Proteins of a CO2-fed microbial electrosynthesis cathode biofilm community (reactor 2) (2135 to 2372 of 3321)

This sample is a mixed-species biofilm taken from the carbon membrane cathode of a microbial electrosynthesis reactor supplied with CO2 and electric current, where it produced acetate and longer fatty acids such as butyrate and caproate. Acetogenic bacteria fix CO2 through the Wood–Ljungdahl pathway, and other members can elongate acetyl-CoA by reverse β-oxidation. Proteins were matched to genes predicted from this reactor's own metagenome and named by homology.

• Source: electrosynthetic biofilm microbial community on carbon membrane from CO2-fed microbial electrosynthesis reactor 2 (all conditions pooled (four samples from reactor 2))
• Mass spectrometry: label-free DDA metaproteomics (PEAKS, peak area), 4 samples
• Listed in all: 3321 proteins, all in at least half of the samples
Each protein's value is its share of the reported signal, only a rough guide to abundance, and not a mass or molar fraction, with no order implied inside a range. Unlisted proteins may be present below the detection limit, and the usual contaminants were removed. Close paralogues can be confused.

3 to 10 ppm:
id	name
CIMENPAC_00277	hypothetical protein
CIMENPAC_01404	Tryptophan synthase beta chain
CIMENPAC_01684	Isocitrate dehydrogenase
CIMENPAC_01694	Isocitrate dehydrogenase
CIMENPAC_02613	Carbonic anhydrase 1
CIMENPAC_02915	Transcription termination/antitermination protein NusA
CIMENPAC_05208	hypothetical protein
CIMENPAC_06741	Pyruvate phosphate dikinase
CIMENPAC_08232	sn-glycerol-3-phosphate-binding periplasmic protein UgpB
CIMENPAC_103349	ATP synthase subunit beta
CIMENPAC_103768	hypothetical protein
CIMENPAC_103875	hypothetical protein
CIMENPAC_10680	Arsenical pump-driving ATPase
CIMENPAC_10725	Transcriptional repressor SmtB
CIMENPAC_10775	Trk system potassium uptake protein TrkA
CIMENPAC_10780	Beta-carbonic anhydrase 1
CIMENPAC_10796	hypothetical protein
CIMENPAC_108052	NADP-reducing hydrogenase subunit HndC
CIMENPAC_10867	50S ribosomal protein L11
CIMENPAC_110603	hypothetical protein
CIMENPAC_11118	50S ribosomal protein L14
CIMENPAC_11220	Phosphoenolpyruvate guanylyltransferase
CIMENPAC_112482	Methylmalonyl-CoA mutase
CIMENPAC_11343	hypothetical protein
CIMENPAC_11359	hypothetical protein
CIMENPAC_114162	hypothetical protein
CIMENPAC_11724	Phosphoribosylaminoimidazole-succinocarboxamide synthase
CIMENPAC_11746	hypothetical protein
CIMENPAC_11873	N-acetyl-gamma-glutamyl-phosphate reductase
CIMENPAC_11963	hypothetical protein
CIMENPAC_11988	TRAP-T-associated universal stress protein TeaD
CIMENPAC_121274	hypothetical protein
CIMENPAC_12191	hypothetical protein
CIMENPAC_12206	putative protein kinase UbiB
CIMENPAC_122485	hypothetical protein
CIMENPAC_12260	Coenzyme A biosynthesis bifunctional protein CoaBC
CIMENPAC_12270	Homoserine dehydrogenase
CIMENPAC_12388	Phosphoribosylformylglycinamidine synthase subunit PurL
CIMENPAC_123988	Peptidoglycan-associated lipoprotein
CIMENPAC_124556	hypothetical protein
CIMENPAC_125018	hypothetical protein
CIMENPAC_129281	Threonine--tRNA ligase 2
CIMENPAC_129764	hypothetical protein
CIMENPAC_130621	hypothetical protein
CIMENPAC_130840	hypothetical protein
CIMENPAC_131165	hypothetical protein
CIMENPAC_13153	Superoxide dismutase
CIMENPAC_132415	TonB-dependent receptor P3
CIMENPAC_133053	N-acetylglucosamine-6-phosphate deacetylase
CIMENPAC_133236	hypothetical protein
CIMENPAC_134074	Glyceraldehyde-3-phosphate dehydrogenase
CIMENPAC_134201	hypothetical protein
CIMENPAC_137621	Purine-binding protein
CIMENPAC_138659	Elongation factor Tu
CIMENPAC_138818	hypothetical protein
CIMENPAC_140810	hypothetical protein
CIMENPAC_140834	hypothetical protein
CIMENPAC_142657	O-acetyl-L-homoserine sulfhydrylase
CIMENPAC_145918	hypothetical protein
CIMENPAC_146707	2-oxoglutarate oxidoreductase subunit KorB
CIMENPAC_148083	Uroporphyrinogen decarboxylase
CIMENPAC_15124	DNA-directed RNA polymerase subunit beta'
CIMENPAC_151471	putative glycerol uptake facilitator protein
CIMENPAC_15155	DNA-directed RNA polymerase subunit alpha
CIMENPAC_15430	Cytochrome bd-I ubiquinol oxidase subunit 2
CIMENPAC_156293	Sialic acid-binding periplasmic protein SiaP
CIMENPAC_160392	hypothetical protein
CIMENPAC_161588	ATP synthase subunit alpha
CIMENPAC_161709	hypothetical protein
CIMENPAC_163893	NAD-specific glutamate dehydrogenase
CIMENPAC_164764	Triosephosphate isomerase
CIMENPAC_166303	Acetyl-coenzyme A synthetase
CIMENPAC_166531	Membrane lipoprotein TmpC
CIMENPAC_169418	Alanine racemase 1
CIMENPAC_170467	Phosphate-binding protein PstS 1
CIMENPAC_170639	Modulator of FtsH protease HflK
CIMENPAC_172348	hypothetical protein
CIMENPAC_172860	Purine-binding protein
CIMENPAC_174236	Starch-binding protein SusD
CIMENPAC_175154	Tol-Pal system protein TolQ
CIMENPAC_175448	hypothetical protein
CIMENPAC_175957	Aspartate 1-decarboxylase
CIMENPAC_177346	Tol-Pal system protein TolQ
CIMENPAC_177372	NAD-specific glutamate dehydrogenase
CIMENPAC_18007	NADPH-Fe(3+) oxidoreductase subunit alpha
CIMENPAC_18054	Acyl carrier protein
CIMENPAC_18400	Oligosaccharides import ATP-binding protein MsmX
CIMENPAC_18901	hypothetical protein
CIMENPAC_22350	hypothetical protein
CIMENPAC_24024	hypothetical protein
CIMENPAC_27907	Hydroxypyruvate reductase
CIMENPAC_27963	Aldehyde-alcohol dehydrogenase
CIMENPAC_27999	hypothetical protein
CIMENPAC_28042	hypothetical protein
CIMENPAC_28395	Erythronate-4-phosphate dehydrogenase
CIMENPAC_28428	hypothetical protein
CIMENPAC_28670	Orotate phosphoribosyltransferase
CIMENPAC_28700	Putative formate dehydrogenase
CIMENPAC_28886	Phosphoribosylamine--glycine ligase
CIMENPAC_29251	2 3-bisphosphoglycerate-dependent phosphoglycerate mutase
CIMENPAC_29312	hypothetical protein
CIMENPAC_29502	Elongation factor Ts
CIMENPAC_29677	CDP-diacylglycerol--glycerol-3-phosphate 3-phosphatidyltransferase
CIMENPAC_29746	hypothetical protein
CIMENPAC_30319	Transcriptional regulatory protein TcrA
CIMENPAC_30366	hypothetical protein
CIMENPAC_31229	Proline--tRNA ligase
CIMENPAC_31617	Endonuclease YhcR
CIMENPAC_32017	Oligosaccharides import ATP-binding protein MsmX
CIMENPAC_32299	hypothetical protein
CIMENPAC_32585	Superoxide dismutase
CIMENPAC_33975	Bifunctional PGK/TIM
CIMENPAC_34472	Acetyl-CoA acetyltransferase
CIMENPAC_34737	hypothetical protein
CIMENPAC_34821	hypothetical protein
CIMENPAC_35202	GTP-sensing transcriptional pleiotropic repressor CodY
CIMENPAC_36803	Outer membrane lipoprotein pcp
CIMENPAC_37211	hypothetical protein
CIMENPAC_38076	Hydroxylamine reductase
CIMENPAC_38282	(R)-phenyllactyl-CoA dehydratase beta subunit
CIMENPAC_38946	V-type sodium ATPase catalytic subunit A
CIMENPAC_38973	Elongation factor Ts
CIMENPAC_39375	2-iminobutanoate/2-iminopropanoate deaminase
CIMENPAC_40666	Aldehyde-alcohol dehydrogenase
CIMENPAC_41042	Rubrerythrin
CIMENPAC_42237	Serine hydroxymethyltransferase
CIMENPAC_43059	Glyceraldehyde-3-phosphate dehydrogenase 1
CIMENPAC_43260	2-amino-4-ketopentanoate thiolase beta subunit
CIMENPAC_44974	Hydroxylamine reductase
CIMENPAC_44984	hypothetical protein
CIMENPAC_46459	Elongation factor P
CIMENPAC_46595	Elongation factor Ts
CIMENPAC_46609	2 3 4 5-tetrahydropyridine-2 6-dicarboxylate N-succinyltransferase
CIMENPAC_46748	Inositol 2-dehydrogenase/D-chiro-inositol 3-dehydrogenase
CIMENPAC_46797	2-oxoglutarate oxidoreductase subunit KorB
CIMENPAC_47848	hypothetical protein
CIMENPAC_48991	Triosephosphate isomerase
CIMENPAC_49272	Negative regulator of genetic competence ClpC/MecB
CIMENPAC_50592	Short-chain-enoyl-CoA hydratase
CIMENPAC_50692	TonB-dependent receptor P39
CIMENPAC_50771	hypothetical protein
CIMENPAC_51553	Peptidyl-prolyl cis-trans isomerase B
CIMENPAC_51564	Serine hydroxymethyltransferase
CIMENPAC_51804	Thioredoxin reductase
CIMENPAC_52076	Thioredoxin
CIMENPAC_52205	hypothetical protein
CIMENPAC_52344	30S ribosomal protein S9
CIMENPAC_52379	50S ribosomal protein L4
CIMENPAC_52479	hypothetical protein
CIMENPAC_52483	Phosphate propanoyltransferase
CIMENPAC_52555	Orotidine 5'-phosphate decarboxylase
CIMENPAC_52559	hypothetical protein
CIMENPAC_55872	Molybdate-binding protein ModA
CIMENPAC_56113	hypothetical protein
CIMENPAC_56160	Ribonuclease J1
CIMENPAC_56233	50S ribosomal protein L17
CIMENPAC_56247	50S ribosomal protein L6
CIMENPAC_56269	DNA-directed RNA polymerase subunit beta'
CIMENPAC_56273	50S ribosomal protein L1
CIMENPAC_56506	Succinyl-CoA:coenzyme A transferase
CIMENPAC_56543	Pur operon repressor
CIMENPAC_56716	Dihydroxy-acid dehydratase
CIMENPAC_56724	Butyrate kinase 2
CIMENPAC_56793	50S ribosomal protein L9
CIMENPAC_57064	hypothetical protein
CIMENPAC_57470	Acetolactate synthase large subunit
CIMENPAC_57610	2-methoxy-6-polyprenyl-1 4-benzoquinol methylase mitochondrial
CIMENPAC_57645	2-methoxy-6-polyprenyl-1 4-benzoquinol methylase mitochondrial
CIMENPAC_57647	Glutathione transport system permease protein GsiC
CIMENPAC_57864	hypothetical protein
CIMENPAC_58120	hypothetical protein
CIMENPAC_58208	hypothetical protein
CIMENPAC_58215	Cold shock protein CspB
CIMENPAC_58223	hypothetical protein
CIMENPAC_58267	Anaerobic glycerol-3-phosphate dehydrogenase subunit A
CIMENPAC_58419	Acetoin:2 6-dichlorophenolindophenol oxidoreductase subunit beta
CIMENPAC_59047	hypothetical protein
CIMENPAC_59051	Alcohol dehydrogenase 2
CIMENPAC_59384	Threonine--tRNA ligase 2
CIMENPAC_59441	Chaperone protein DnaJ
CIMENPAC_59570	30S ribosomal protein S15
CIMENPAC_59613	Chemotaxis protein CheY
CIMENPAC_59767	Chorismate synthase
CIMENPAC_59815	hypothetical protein
CIMENPAC_59960	Valine--tRNA ligase
CIMENPAC_60069	2-oxoglutarate oxidoreductase subunit KorB
CIMENPAC_61246	Glutamate synthase
CIMENPAC_62463	Superoxide dismutase
CIMENPAC_64528	50S ribosomal protein L11
CIMENPAC_64545	Glutamate--tRNA ligase
CIMENPAC_64612	Nucleotide-binding protein
CIMENPAC_64627	Vegetative protein 296
CIMENPAC_64652	Uridylate kinase
CIMENPAC_64681	hypothetical protein
CIMENPAC_64702	hypothetical protein
CIMENPAC_64749	Esterase YbfF
CIMENPAC_64781	Tryptophan synthase beta chain
CIMENPAC_64793	Histidinol dehydrogenase
CIMENPAC_64871	Pyridoxal kinase PdxY
CIMENPAC_64883	Putative cystathionine beta-lyase
CIMENPAC_64954	Diaminopimelate epimerase
CIMENPAC_64973	3-isopropylmalate dehydratase large subunit
CIMENPAC_65032	Tyrosine--tRNA ligase
CIMENPAC_65046	Uroporphyrinogen decarboxylase
CIMENPAC_65096	hypothetical protein
CIMENPAC_65116	hypothetical protein
CIMENPAC_65281	hypothetical protein
CIMENPAC_65368	Putative oxidoreductase SadH
CIMENPAC_65442	hypothetical protein
CIMENPAC_65498	L-malyl-CoA/beta-methylmalyl-CoA lyase
CIMENPAC_65508	hypothetical protein
CIMENPAC_65511	Putative succinyl-diaminopimelate desuccinylase DapE
CIMENPAC_65562	hypothetical protein
CIMENPAC_65640	Phosphoribosylaminoimidazole-succinocarboxamide synthase
CIMENPAC_65649	dCTP deaminase dUMP-forming
CIMENPAC_65691	Putative thioredoxin 2
CIMENPAC_65772	hypothetical protein
CIMENPAC_65885	hypothetical protein
CIMENPAC_65919	hypothetical protein
CIMENPAC_65979	hypothetical protein
CIMENPAC_66014	2-haloacrylate reductase
CIMENPAC_66069	L-lactate dehydrogenase 2
CIMENPAC_66705	Spermidine/putrescine import ATP-binding protein PotA
CIMENPAC_69110	hypothetical protein
CIMENPAC_70045	hypothetical protein
CIMENPAC_72223	hypothetical protein
CIMENPAC_74149	Protein hcp1
CIMENPAC_75395	ATP-dependent Clp protease proteolytic subunit
CIMENPAC_77598	B-type flagellin
CIMENPAC_80965	Pyruvate synthase subunit PorA
CIMENPAC_80966	Pyruvate synthase subunit PorB
CIMENPAC_81363	Cold shock protein CspA
CIMENPAC_81917	Elongation factor Ts
CIMENPAC_84885	Dipeptidyl carboxypeptidase
CIMENPAC_90639	Enolase
CIMENPAC_91480	TonB-dependent receptor P39
CIMENPAC_91960	Elongation factor Ts
CIMENPAC_99579	Bacterioferritin